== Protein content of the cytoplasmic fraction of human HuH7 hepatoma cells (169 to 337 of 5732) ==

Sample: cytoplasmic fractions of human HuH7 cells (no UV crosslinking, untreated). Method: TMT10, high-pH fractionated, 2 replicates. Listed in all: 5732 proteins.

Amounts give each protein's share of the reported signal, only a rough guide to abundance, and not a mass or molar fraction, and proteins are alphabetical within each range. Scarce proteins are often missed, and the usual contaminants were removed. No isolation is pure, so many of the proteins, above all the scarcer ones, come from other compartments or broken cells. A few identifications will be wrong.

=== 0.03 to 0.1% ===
ATP-binding cassette sub-family D member 3 (ABCD3): known location: peroxisome; Fatty acid CoA ligase Acsl3 (ACSL3): known location: mitochondrion and peroxisome; Long-chain-fatty-acid--CoA ligase 4 (ACSL4): known location: mitochondrion and peroxisome; Alpha-actinin-1 (ACTN1): known location: cytoplasm and cytoskeleton; Mitochondrial inner membrane m-AAA protease component AFG3L2 (AFG3L2): known location: mitochondrion; Delta-1-pyrroline-5-carboxylate synthase (ALDH18A1): known location: mitochondrion; Aldehyde dehydrogenase 1A1 (ALDH1A1): known location: cytoplasm and cytosol; Annexin A4 (ANXA4): known location: zymogen granule membrane; Archain 1, isoform CRA_a (ARCN1); Rho GDP-dissociation inhibitor 1 (ARHGDIA): known location: cytoplasm; Bifunctional purine biosynthesis protein ATIC (ATIC): known location: cytoplasm and cytosol; Atlastin-3 (ATL3); Plasma membrane calcium-transporting ATPase 1 (ATP2B1): known location: cell membrane and basolateral cell membrane; V-type proton ATPase catalytic subunit A (ATP6V1A): known location: cytoplasm and cytosol; B-cell receptor-associated protein 31 (BCAP31): known location: endoplasmic reticulum; eIF5-mimic protein 2 (BZW1); Calcyclin-binding protein (CACYBP): known location: nucleus and cytoplasm; Calumenin (CALU): known location: endoplasmic reticulum and Golgi; F-actin-capping protein subunit beta (CAPZB): known location: cytoplasm and cytoskeleton; Cell surface hyaluronidase CEMIP2 (CEMIP2): known location: cell membrane; Cofilin-1 (CFL1): known location: nucleus and cytoplasm; Clustered mitochondria protein homolog (CLUH); Coatomer subunit gamma-1 (COPG1): known location: cytoplasm and Golgi; Coronin-1B (CORO1B): known location: cytoplasm and cytoskeleton; Coronin-1C (CORO1C): known location: cell membrane and cell projection; Cullin-2 (CUL2); ATP-dependent RNA helicase A (DHX9): known location: nucleus and nucleoplasm; Protein diaphanous homolog 1 (DIAPH1).
Disco-interacting protein 2 homolog B (DIP2B): known location: cell projection and dendrite; Dihydrolipoyl dehydrogenase, mitochondrial (DLD): known location: mitochondrion and nucleus; DnaJ homolog subfamily C member 7 (DNAJC7): known location: cytoplasm and nucleus; Dynamin-1-like protein (DNM1L): known location: cytoplasm and cytosol; Dystonin (DST); Eukaryotic initiation factor 4A-I (EIF4A1); Epiplakin (EPPK1); Ezrin (EZR); Fanconi anemia group D2 protein (FANCD2): known location: nucleus; Peptidyl-prolyl cis-trans isomerase FKBP4 (FKBP4): known location: cytoplasm and cytosol; Fibronectin (FN1): known location: secreted and extracellular space; Fascin (FSCN1): known location: cytoplasm and cytosol; Glycine--tRNA ligase (GARS); Trifunctional purine biosynthetic protein adenosine-3 (GART); Golgi-specific brefeldin A-resistance guanine nucleotide exchange factor 1 (GBF1): known location: Golgi and endoplasmic reticulum; Golgi apparatus protein 1 (GLG1): known location: Golgi and cytoplasm; Aspartate aminotransferase, mitochondrial (GOT2): known location: mitochondrion and cell membrane; Glucose-6-phosphate isomerase (GPI); Trifunctional enzyme subunit alpha, mitochondrial (HADHA): known location: mitochondrion; High mobility group protein B1 (HMGB1): known location: nucleus and chromosome; Heterogeneous nuclear ribonucleoprotein K (HNRNPK): known location: cytoplasm and nucleus; Heterogeneous nuclear ribonucleoprotein M (HNRNPM); Heat shock 70 kDa protein 1B (HSPA1B); Insulin-degrading enzyme (IDE): known location: cytoplasm and cytosol; Cation-independent mannose-6-phosphate receptor (IGF2R): known location: Golgi and endosome membrane; Inosine-5'-monophosphate dehydrogenase 2 (IMPDH2); Ras GTPase-activating-like protein IQGAP2 (IQGAP2); Integrin alpha-1 (ITGA1): known location: membrane.
Integrin alpha-V (ITGAV): known location: cell membrane and cell junction; Integrin beta-1 (ITGB1): known location: cell membrane and cell projection; Lysine--tRNA ligase (KARS1): known location: cytoplasm and cytosol; Kinesin-like protein KIF11 (KIF11): known location: cytoplasm and cytoskeleton; Kinesin-like protein KIF21A (KIF21A); Kinetochore-associated protein 1 (KNTC1): known location: cytoplasm and nucleus; Laminin subunit beta-1 (LAMB1); Laminin subunit gamma-1 (LAMC1): known location: secreted and extracellular space; La-related protein 1 (LARP1): known location: cytoplasm and cytoplasmic granule; Leucine--tRNA ligase, cytoplasmic (LARS1): known location: cytoplasm; LIM and SH3 domain protein 1 (LASP1): known location: cytoplasm and cell cortex; Prelamin-A/C (LMNA): known location: nucleus and nucleoplasm; Alpha-2-macroglobulin receptor-associated protein (LRPAP1): known location: rough endoplasmic reticulum lumen and endoplasmic reticulum; Melanoma-associated antigen D2 (MAGED2); Microtubule-associated protein 1B (MAP1B): known location: cytoplasm and cytoskeleton; DNA replication licensing factor MCM5 (MCM5): known location: nucleus and chromosome; DNA replication licensing factor MCM7 (MCM7): known location: nucleus and chromosome; Afadin (MLLT4); mRNA turnover protein 4 homolog (MRTO4): known location: nucleus and nucleolus; DNA mismatch repair protein Msh6 (MSH6): known location: nucleus and chromosome; C-1-tetrahydrofolate synthase, cytoplasmic (MTHFD1); Unconventional myosin-VI (MYO6); Asparagine--tRNA ligase, cytoplasmic (NARS); Condensin complex subunit 1 (NCAPD2): known location: nucleus and cytoplasm; Na(+)/H(+) exchange regulatory cofactor NHE-RF1 (NHERF1): known location: cytoplasm and apical cell membrane; NAD(P) transhydrogenase, mitochondrial (NNT): known location: mitochondrion; Nucleolar and coiled-body phosphoprotein 1 (NOLC1); Puromycin-sensitive aminopeptidase (NPEPPS).
Nuclear ubiquitous casein and cyclin-dependent kinase substrate 1 (NUCKS1): known location: nucleus and chromosome; FMR1-interacting protein NUFIP2 (NUFIP2): known location: nucleus and cytoplasm; Oxysterol-binding protein 1 (OSBP): known location: cytoplasm and cytosol; Polyadenylate-binding protein 1 (PABPC1): known location: cytoplasm and stress granule; Partitioning defective 3 homolog (PARD3): known location: cytoplasm and endomembrane system; Poly [ADP-ribose] polymerase 1 (PARP1): known location: chromosome and nucleus; Pericentriolar material 1 protein (PCM1): known location: cytoplasm and cytoskeleton; Prohibitin-2 (PHB2): known location: mitochondrion and cytoplasm; Plastin-3 (PLS3): known location: cytoplasm; DNA-directed RNA polymerase subunit (POLR2A); NADPH--cytochrome P450 reductase (POR); Peptidyl-prolyl cis-trans isomerase A (PPIA): known location: cytoplasm and secreted; Protein phosphatase 1G (PPM1G): known location: cytoplasm and membrane; Protein phosphatase 1 regulatory subunit 12A (PPP1R12A): known location: cytoplasm and cytoskeleton; Prolyl endopeptidase (PREP): known location: cytoplasm; Phosphoserine aminotransferase (PSAT1); Proteasome subunit alpha type-3 (PSMA3): known location: cytoplasm and nucleus; 26S proteasome regulatory subunit 4 (PSMC1): known location: cytoplasm and nucleus; 26S proteasome non-ATPase regulatory subunit 1 (PSMD1); 26S proteasome non-ATPase regulatory subunit 3 (PSMD3); Glycogen phosphorylase, brain form (PYGB); Glutamine--tRNA ligase (QARS); Ras-related protein Rab-1B (RAB1B): known location: cytoplasm and membrane; Radixin (RDX); Rho-associated protein kinase 1 (ROCK1): known location: cytoplasm and cytoskeleton; Rho-associated protein kinase 2 (ROCK2): known location: cytoplasm and cell membrane; Large ribosomal subunit protein eL13 (RPL13): known location: cytoplasm; Large ribosomal subunit protein uL13 (RPL13A): known location: cytoplasm.
Large ribosomal subunit protein eL15 (RPL15): known location: cytoplasm; Ribosomal protein L19 (RPL19); Large ribosomal subunit protein eL21 (RPL21): known location: cytoplasm and cytosol; 60S ribosomal protein L24 (RPL24); Large ribosomal subunit protein eL29 (RPL29): known location: cytoplasm; Large ribosomal subunit protein eL8 (RPL7A): known location: cytoplasm; Small ribosomal subunit protein uS5 (RPS2): known location: cytoplasm and nucleus; 40S ribosomal protein S3 (RPS3); 40S ribosomal protein S3a (RPS3A); Small ribosomal subunit protein eS4, X isoform (RPS4X): known location: cytoplasm and nucleus; Ribosomal protein S6 kinase alpha-3 (RPS6KA3): known location: nucleus and cytoplasm; Ribonucleoside-diphosphate reductase large subunit (RRM1): known location: cytoplasm; RuvB-like 2 (RUVBL2): known location: nucleus and nucleoplasm; Spliceosome associated factor 3, U4/U6 recycling protein (SART3): known location: nucleus and nucleoplasm; Sec1 family domain-containing protein 1 (SCFD1): known location: cytoplasm and endoplasmic reticulum; SEC23-interacting protein (SEC23IP): known location: cytoplasmic vesicle and copii-coated vesicle membrane; Protein transport protein Sec31A (SEC31A); Translocation protein SEC63 homolog (SEC63): known location: endoplasmic reticulum; Splicing factor 3B subunit 1 (SF3B1): known location: nucleus; Splicing factor 3B subunit 2 (SF3B2): known location: nucleus; STE20-like serine/threonine-protein kinase (SLK): known location: cytoplasm; U5 small nuclear ribonucleoprotein 200 kDa helicase (SNRNP200): known location: nucleus; SPATS2-like protein (SPATS2L): known location: cytoplasm and nucleus; Serine/arginine repetitive matrix protein 1 (SRRM1); Serine/arginine-rich-splicing factor 1 (SRSF1); Serine/arginine-rich splicing factor 2 (SRSF2): known location: nucleus and nucleoplasm; Serine/arginine-rich splicing factor 6 (SRSF6): known location: nucleus; Hsc70-interacting protein (ST13): known location: cytoplasm.
Signal transducer and activator of transcription 1-alpha/beta (STAT1): known location: cytoplasm and nucleus; Activated RNA polymerase II transcriptional coactivator p15 (SUB1): known location: nucleus; Transcription elongation factor SPT6 (SUPT6H): known location: nucleus; Threonine--tRNA ligase 1, cytoplasmic (TARS1): known location: cytoplasm; Thyroid hormone receptor-associated protein 3 (THRAP3): known location: nucleus and nucleoplasm; Tight junction protein 2 (TJP2): known location: cell junction and adherens junction; Transketolase (TKT); Voltage-gated monoatomic cation channel TMEM109 (TMEM109): known location: nucleus and endoplasmic reticulum; Triosephosphate isomerase (TPI1): known location: cytoplasm; Tropomyosin alpha-3 chain (TPM3); Tripeptidyl-peptidase 2 (TPP2): known location: cytoplasm and nucleus; Nucleoprotein TPR (TPR): known location: nucleus and nuclear pore complex; Heat shock protein 75 kDa, mitochondrial (TRAP1): known location: mitochondrion; Transcription intermediary factor 1-beta (TRIM28): known location: nucleus; Ubiquitin-like modifier-activating enzyme 1 (UBA1): known location: cytoplasm and mitochondrion; (E3-independent) E2 ubiquitin-conjugating enzyme (UBE2O); UDP-glucose 6-dehydrogenase (UGDH); UDP-glucose:glycoprotein glucosyltransferase 1 (UGGT1): known location: endoplasmic reticulum; Regulator of nonsense transcripts 1 (UPF1): known location: cytoplasm and p-body; General vesicular transport factor p115 (USO1): known location: cytoplasm and cytosol; Ubiquitin carboxyl-terminal hydrolase 24 (USP24); Ubiquitin carboxyl-terminal hydrolase 5 (USP5): known location: cytoplasm and stress granule; Ubiquitin carboxyl-terminal hydrolase 9X (USP9X): known location: cytoplasm and cytosol; Valine--tRNA ligase (VARS); WW domain-binding protein 11 (WBP11): known location: nucleus and cytoplasm; Serine/threonine-protein kinase WNK1 (WNK1); Exportin-1 (XPO1): known location: cytoplasm and nucleus; 14-3-3 protein zeta/delta (YWHAZ): known location: cytoplasm and melanosome.
Zinc finger CCCH domain-containing protein 15 (ZC3H15): known location: cytoplasm and nucleus.